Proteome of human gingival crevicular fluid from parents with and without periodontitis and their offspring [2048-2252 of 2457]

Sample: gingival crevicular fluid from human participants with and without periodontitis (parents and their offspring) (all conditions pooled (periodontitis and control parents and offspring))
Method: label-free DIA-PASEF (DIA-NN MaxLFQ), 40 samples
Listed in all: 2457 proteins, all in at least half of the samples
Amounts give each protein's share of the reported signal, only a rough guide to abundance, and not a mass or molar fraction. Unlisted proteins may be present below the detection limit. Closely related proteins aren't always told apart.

2048. HLA-DRA, HLA class II histocompatibility antigen, DR alpha chain  26 ppm, seen in 27 of 40
2049. RPS26, Small ribosomal subunit protein eS26  26 ppm, seen in 35 of 40
2050. Alkyl, Alkyl  25 ppm, seen in 20 of 40
2051. AP1G1, AP-1 complex subunit gamma-1  25 ppm, seen in 36 of 40
2052. HTRA1, Serine protease HTRA1  25 ppm, seen in 31 of 40
2053. ACADSB, Short/branched chain specific acyl-CoA dehydrogenase, mitochondrial  25 ppm, seen in 36 of 40
2054. GLB1, Beta-galactosidase  25 ppm, seen in 37 of 40
2055. NUP54, Nucleoporin p54  25 ppm
2056. RAB3GAP1, Rab3 GTPase-activating protein catalytic subunit  25 ppm, seen in 37 of 40
2057. FKBP-type, FKBP-type  25 ppm, seen in 25 of 40
2058. CDH3, Cadherin-3  25 ppm, seen in 31 of 40
2059. ALPL, Alkaline phosphatase, tissue-nonspecific isozyme  25 ppm, seen in 39 of 40
2060. STX8, Syntaxin-8  25 ppm, seen in 33 of 40
2061. RBMS1, RNA-binding motif, single-stranded-interacting protein 1  25 ppm, seen in 31 of 40
2062. SEQF1648_00167, 1,4-alpha-glucan  25 ppm, seen in 34 of 40
2063. SEQF2573_01676  25 ppm, seen in 25 of 40
2064. CHL1, Neural cell adhesion molecule L1-like protein  25 ppm, seen in 27 of 40
2065. UCHL5, Ubiquitin carboxyl-terminal hydrolase isozyme L5  25 ppm, seen in 36 of 40
2066. YOD1, Ubiquitin thioesterase OTU1  25 ppm, seen in 38 of 40
2067. SCYL2, SCY1-like protein 2  25 ppm
2068. SEQF1013_00959  25 ppm, seen in 25 of 40
2069. GPC1, Glypican-1  25 ppm, seen in 37 of 40
2070. Methenyltetrahydrofolate, Methenyltetrahydrofolate  25 ppm, seen in 31 of 40
2071. PLEK, Pleckstrin  25 ppm, seen in 39 of 40
2072. UMPS, Uridine 5'-monophosphate synthase  25 ppm, seen in 37 of 40
2073. SF3A3, Splicing factor 3A subunit 3  24 ppm, seen in 33 of 40
2074. SEPTIN8, Septin-8  24 ppm, seen in 36 of 40
2075. CUL5, Cullin-5  24 ppm, seen in 29 of 40
2076. CYFIP2, Cytoplasmic FMR1-interacting protein 2  24 ppm
2077. STRN3, Striatin-3  24 ppm, seen in 30 of 40
2078. ACP3, Prostatic acid phosphatase  24 ppm, seen in 27 of 40
2079. ABRAXAS2, BRISC complex subunit Abraxas 2  24 ppm, seen in 36 of 40
2080. MPI, Mannose-6-phosphate isomerase  24 ppm, seen in 39 of 40
2081. RIPK1, Receptor-interacting serine/threonine-protein kinase 1  24 ppm, seen in 36 of 40
2082. CCDC47, PAT complex subunit CCDC47  24 ppm, seen in 36 of 40
2083. UBE2G1, Ubiquitin-conjugating enzyme E2 G1  24 ppm, seen in 33 of 40
2084. PIK3R1, Phosphatidylinositol 3-kinase regulatory subunit alpha  24 ppm, seen in 39 of 40
2085. SEQF2067_01689  24 ppm, seen in 21 of 40
2086. PPIP5K2, Inositol hexakisphosphate and diphosphoinositol-pentakisphosphate kinase 2  24 ppm, seen in 33 of 40
2087. VAC14, Protein VAC14 homolog  24 ppm, seen in 28 of 40
2088. VPS4A, Vacuolar protein sorting-associated protein 4A  24 ppm, seen in 29 of 40
2089. BLOC1S1, Biogenesis of lysosome-related organelles complex 1 subunit 1  24 ppm, seen in 29 of 40
2090. ANKFY1, Rabankyrin-5  24 ppm
2091. SKIC2, Superkiller complex protein 2  24 ppm, seen in 39 of 40
2092. TNC, Tenascin  23 ppm, seen in 30 of 40
2093. YAP1, Transcriptional coactivator YAP1  23 ppm, seen in 37 of 40
2094. EIF2B4, Translation initiation factor eIF2B subunit delta  23 ppm, seen in 39 of 40
2095. ACBD3, Golgi resident protein GCP60  23 ppm, seen in 38 of 40
2096. CRYBG2, Beta/gamma crystallin domain-containing protein 2  23 ppm, seen in 36 of 40
2097. IFIT3, Interferon-induced protein with tetratricopeptide repeats 3  23 ppm, seen in 37 of 40
2098. PALLD, Palladin  23 ppm, seen in 34 of 40
2099. CES1, Liver carboxylesterase 1  23 ppm, seen in 30 of 40
2100. ALCAM, CD166 antigen  23 ppm, seen in 21 of 40
2101. IL36RN, Interleukin-36 receptor antagonist protein  23 ppm, seen in 23 of 40
2102. Levansucrase, Levansucrase  23 ppm, seen in 27 of 40
2103. SRSF11, Serine/arginine-rich splicing factor 11  23 ppm
2104. RANBP2, E3 SUMO-protein ligase RanBP2  23 ppm, seen in 34 of 40
2105. DIAPH2, Protein diaphanous homolog 2  23 ppm, seen in 31 of 40
2106. BCL2L13, Bcl-2-like protein 13  23 ppm, seen in 34 of 40
2107. 8-methylmenaquinol:fumarate, 8-methylmenaquinol:fumarate  23 ppm, seen in 25 of 40
2108. DAZAP1, DAZ-associated protein 1  23 ppm, seen in 37 of 40
2109. GALNT5, Polypeptide N-acetylgalactosaminyltransferase 5  23 ppm, seen in 31 of 40
2110. ELMO2, Engulfment and cell motility protein 2  23 ppm
2111. Ribosome-recycling, Ribosome-recycling  23 ppm, seen in 27 of 40
2112. PITRM1, Presequence protease, mitochondrial  23 ppm
2113. DFFA, DNA fragmentation factor subunit alpha  23 ppm, seen in 31 of 40
2114. DNAJC9, DnaJ homolog subfamily C member 9  23 ppm
2115. USP47, Ubiquitin carboxyl-terminal hydrolase 47  23 ppm
2116. TACC2, Transforming acidic coiled-coil-containing protein 2  23 ppm, seen in 33 of 40
2117. MEMO1, Protein MEMO1  23 ppm, seen in 39 of 40
2118. ABLIM1, Actin-binding LIM protein 1  23 ppm, seen in 38 of 40
2119. ADAM10, Disintegrin and metalloproteinase domain-containing protein 10  23 ppm, seen in 33 of 40
2120. MAP7D1, MAP7 domain-containing protein 1  23 ppm, seen in 27 of 40
2121. RAB1A, Ras-related protein Rab-1A  23 ppm, seen in 20 of 40
2122. ALOX12, Polyunsaturated fatty acid lipoxygenase ALOX12  23 ppm, seen in 29 of 40
2123. COMMD3, COMM domain-containing protein 3  23 ppm, seen in 37 of 40
2124. TLR2, Toll-like receptor 2  23 ppm, seen in 33 of 40
2125. DNAJC5, DnaJ homolog subfamily C member 5  23 ppm, seen in 34 of 40
2126. Trehalose-binding, Trehalose-binding  23 ppm, seen in 25 of 40
2127. Succinyl-CoA:coenzyme, Succinyl-CoA:coenzyme  22 ppm, seen in 25 of 40
2128. SEQF1076_01237, (R)-phenyllactyl-CoA  22 ppm, seen in 31 of 40
2129. FYB1, FYN-binding protein 1  22 ppm, seen in 39 of 40
2130. HOOK3, Protein Hook homolog 3  22 ppm
2131. NAA10, N-alpha-acetyltransferase 10  22 ppm
2132. Ribosome, Ribosome  22 ppm, seen in 28 of 40
2133. Kappa-carrageenase, Kappa-carrageenase  22 ppm, seen in 20 of 40
2134. ARFGAP2, ADP-ribosylation factor GTPase-activating protein 2  22 ppm, seen in 28 of 40
2135. Multiple, Multiple  22 ppm, seen in 23 of 40
2136. Succinate--CoA, Succinate--CoA  22 ppm, seen in 21 of 40
2137. GOLGA2, Golgin subfamily A member 2  22 ppm, seen in 38 of 40
2138. ROCK2, Rho-associated protein kinase 2  22 ppm, seen in 39 of 40
2139. DIP2B, Disco-interacting protein 2 homolog B  22 ppm, seen in 38 of 40
2140. AGPS, Alkyldihydroxyacetonephosphate synthase, peroxisomal  22 ppm, seen in 31 of 40
2141. Alcohol, Alcohol  22 ppm, seen in 22 of 40
2142. STX4, Syntaxin-4  22 ppm, seen in 37 of 40
2143. MON2, Protein MON2 homolog  22 ppm, seen in 39 of 40
2144. CSNK2A1, Casein kinase II subunit alpha  22 ppm, seen in 39 of 40
2145. WDR77, Methylosome protein WDR77  22 ppm, seen in 38 of 40
2146. PPFIBP2, Liprin-beta-2  22 ppm, seen in 28 of 40
2147. RPA2, Replication protein A 32 kDa subunit  21 ppm, seen in 33 of 40
2148. Bifunctional, Bifunctional  21 ppm, seen in 24 of 40
2149. NMES1, Normal mucosa of esophagus-specific gene 1 protein  21 ppm, seen in 29 of 40
2150. PRPF19, Pre-mRNA-processing factor 19  21 ppm, seen in 34 of 40
2151. N4BP1, NEDD4-binding protein 1  21 ppm, seen in 37 of 40
2152. HIKESHI, Protein Hikeshi  21 ppm, seen in 38 of 40
2153. HCFC1, Host cell factor 1  21 ppm, seen in 34 of 40
2154. HIP1R, Huntingtin-interacting protein 1-related protein  21 ppm, seen in 33 of 40
2155. RANBP3, Ran-binding protein 3  21 ppm, seen in 38 of 40
2156. GTPBP1, GTP-binding protein 1  21 ppm, seen in 37 of 40
2157. HAL, Histidine ammonia-lyase  21 ppm, seen in 26 of 40
2158. OSBPL8, Oxysterol-binding protein-related protein 8  21 ppm, seen in 34 of 40
2159. MTAP, S-methyl-5'-thioadenosine phosphorylase  21 ppm, seen in 36 of 40
2160. SEPTIN10, Septin-10  21 ppm, seen in 33 of 40
2161. ADD3, Gamma-adducin  21 ppm, seen in 31 of 40
2162. UDP-N-acetyl-D-glucosamine, UDP-N-acetyl-D-glucosamine  21 ppm, seen in 25 of 40
2163. PDIA5, Protein disulfide-isomerase A5  21 ppm, seen in 30 of 40
2164. Urocanate, Urocanate  21 ppm, seen in 26 of 40
2165. MAP4K4/MINK1/TNIK, Mitogen-activated protein kinase kinase kinase kinase 4  21 ppm, seen in 26 of 40
2166. F10, Coagulation factor X  21 ppm, seen in 24 of 40
2167. SF3B4, Splicing factor 3B subunit 4  21 ppm, seen in 39 of 40
2168. GMIP, GEM-interacting protein  21 ppm, seen in 35 of 40
2169. RASSF5, Ras association domain-containing protein 5  21 ppm, seen in 33 of 40
2170. VPS11, Vacuolar protein sorting-associated protein 11 homolog  20 ppm, seen in 33 of 40
2171. SUN2, SUN domain-containing protein 2  20 ppm, seen in 38 of 40
2172. GPRC5A, Retinoic acid-induced protein 3  20 ppm, seen in 21 of 40
2173. TXNIP, Thioredoxin-interacting protein  20 ppm, seen in 35 of 40
2174. CEACAM6, Cell adhesion molecule CEACAM6  20 ppm, seen in 29 of 40
2175. HNMT, Histamine N-methyltransferase  20 ppm, seen in 30 of 40
2176. BAG5, BAG family molecular chaperone regulator 5  20 ppm, seen in 36 of 40
2177. UBE3C, Ubiquitin-protein ligase E3C  20 ppm, seen in 28 of 40
2178. Electron, Electron  20 ppm, seen in 25 of 40
2179. CUL4B, Cullin-4B  20 ppm, seen in 32 of 40
2180. NUDT3, Diphosphoinositol polyphosphate phosphohydrolase 1  20 ppm, seen in 22 of 40
2181. EIF4A2, Eukaryotic initiation factor 4A-II  20 ppm, seen in 29 of 40
2182. ADAR, Double-stranded RNA-specific adenosine deaminase  20 ppm, seen in 38 of 40
2183. STAG2, Cohesin subunit SA-2  20 ppm, seen in 34 of 40
2184. PARP14, Protein mono-ADP-ribosyltransferase PARP14  20 ppm, seen in 31 of 40
2185. Cytoplasmic, Cytoplasmic  20 ppm, seen in 20 of 40
2186. XRN2, 5'-3' exoribonuclease 2  20 ppm, seen in 24 of 40
2187. NUP210, Nuclear pore membrane glycoprotein 210  20 ppm, seen in 27 of 40
2188. PRG4, Proteoglycan 4  20 ppm, seen in 22 of 40
2189. ATP6V1D, V-type proton ATPase subunit D  19 ppm, seen in 30 of 40
2190. CERT1, Ceramide transfer protein  19 ppm, seen in 37 of 40
2191. IFI16, Gamma-interferon-inducible protein 16  19 ppm, seen in 39 of 40
2192. NADSYN1, Glutamine-dependent NAD(+) synthetase  19 ppm, seen in 37 of 40
2193. DDX21, Nucleolar RNA helicase 2  19 ppm, seen in 27 of 40
2194. Glucose-6-phosphate, Glucose-6-phosphate  19 ppm, seen in 30 of 40
2195. Uracil, Uracil  19 ppm, seen in 23 of 40
2196. Inorganic, Inorganic  19 ppm, seen in 22 of 40
2197. Glycine--tRNA, Glycine--tRNA  19 ppm, seen in 28 of 40
2198. PGM2L1, Glucose 1,6-bisphosphate synthase  19 ppm, seen in 34 of 40
2199. 6-phosphogluconolactonase, 6-phosphogluconolactonase  19 ppm, seen in 23 of 40
2200. IGF2BP2, Insulin-like growth factor 2 mRNA-binding protein 2  19 ppm, seen in 35 of 40
2201. RIGI, Antiviral innate immune response receptor RIG-I  19 ppm, seen in 29 of 40
2202. CES2, Cocaine esterase  19 ppm, seen in 33 of 40
2203. EIF2AK2, Interferon-induced, double-stranded RNA-activated protein kinase  19 ppm, seen in 37 of 40
2204. NUP43, Nucleoporin Nup43  19 ppm, seen in 37 of 40
2205. CHID1, Chitinase domain-containing protein 1  19 ppm, seen in 32 of 40
2206. HNRNPAB, Heterogeneous nuclear ribonucleoprotein A/B  19 ppm
2207. NRP1, Neuropilin-1  19 ppm, seen in 33 of 40
2208. GIT2, ARF GTPase-activating protein GIT2  19 ppm, seen in 26 of 40
2209. SEQF2705_00774  19 ppm, seen in 23 of 40
2210. L-beta-lysine, L-beta-lysine  19 ppm, seen in 22 of 40
2211. SEQF1175_00349  19 ppm, seen in 25 of 40
2212. KLK14, Kallikrein-14  19 ppm, seen in 23 of 40
2213. PRSS8, Prostasin  19 ppm, seen in 31 of 40
2214. High-affinity, High-affinity  18 ppm, seen in 23 of 40
2215. ATP2B4, Plasma membrane calcium-transporting ATPase 4  18 ppm, seen in 36 of 40
2216. PLD1, Phospholipase D1  18 ppm, seen in 38 of 40
2217. TNXB, Tenascin-X  18 ppm, seen in 25 of 40
2218. ALG2, Alpha-1,3/1,6-mannosyltransferase ALG2  18 ppm, seen in 25 of 40
2219. MZB1, Marginal zone B- and B1-cell-specific protein  18 ppm, seen in 20 of 40
2220. NCKAP1L, Nck-associated protein 1-like  18 ppm, seen in 34 of 40
2221. V-type, V-type  18 ppm, seen in 24 of 40
2222. PTPN1, Tyrosine-protein phosphatase non-receptor type 1  18 ppm, seen in 29 of 40
2223. GTF2F2, General transcription factor IIF subunit 2  18 ppm, seen in 29 of 40
2224. GGPS1, Geranylgeranyl pyrophosphate synthase  18 ppm, seen in 31 of 40
2225. CC2D1A, Coiled-coil and C2 domain-containing protein 1A  18 ppm, seen in 26 of 40
2226. EXOC6B, Exocyst complex component 6B  18 ppm, seen in 32 of 40
2227. RBM25, RNA-binding protein 25  18 ppm, seen in 36 of 40
2228. DCTN4, Dynactin subunit 4  18 ppm, seen in 27 of 40
2229. AFAP1L2, Actin filament-associated protein 1-like 2  18 ppm, seen in 35 of 40
2230. CARM1, Histone-arginine methyltransferase CARM1  18 ppm, seen in 30 of 40
2231. FUT3/FUT6/FUT5, 3-galactosyl-N-acetylglucosaminide 4-alpha-L-fucosyltransferase FUT3  18 ppm, seen in 37 of 40
2232. SEC23B, Protein transport protein Sec23B  18 ppm, seen in 38 of 40
2233. NUP155, Nuclear pore complex protein Nup155  18 ppm, seen in 34 of 40
2234. SCAMP3, Secretory carrier-associated membrane protein 3  18 ppm, seen in 38 of 40
2235. IKBKG, NF-kappa-B essential modulator  18 ppm, seen in 29 of 40
2236. PACSIN3, Protein kinase C and casein kinase substrate in neurons protein 3  18 ppm, seen in 36 of 40
2237. SPP2, Secreted phosphoprotein 24  17 ppm, seen in 34 of 40
2238. ATP1B3, Sodium/potassium-transporting ATPase subunit beta-3  17 ppm, seen in 25 of 40
2239. ACYP1, Acylphosphatase-1  17 ppm, seen in 33 of 40
2240. Long-chain-fatty-acid--AMP, Long-chain-fatty-acid--AMP  17 ppm, seen in 21 of 40
2241. L-methionine, L-methionine  17 ppm, seen in 21 of 40
2242. Decaprenylphosphoryl-2-keto-beta-D-erythro-pentose, Decaprenylphosphoryl-2-keto-beta-D-erythro-pentose  17 ppm, seen in 24 of 40
2243. NADP-dependent, NADP-dependent  17 ppm, seen in 26 of 40
2244. Aldehyde-alcohol, Aldehyde-alcohol  17 ppm, seen in 22 of 40
2245. Nicotinate, Nicotinate  17 ppm, seen in 21 of 40
2246. WASHC2A/WASHC2C, WASH complex subunit 2A  17 ppm, seen in 30 of 40
2247. PIK3AP1, Phosphoinositide 3-kinase adapter protein 1  17 ppm, seen in 35 of 40
2248. CUL1, Cullin-1  17 ppm, seen in 36 of 40
2249. OGFR, Opioid growth factor receptor  17 ppm, seen in 28 of 40
2250. UBAP2L, Ubiquitin-associated protein 2-like  17 ppm, seen in 33 of 40
2251. SEQF1678_02121  17 ppm, seen in 28 of 40
2252. PDS5A, Sister chromatid cohesion protein PDS5 homolog A  17 ppm, seen in 38 of 40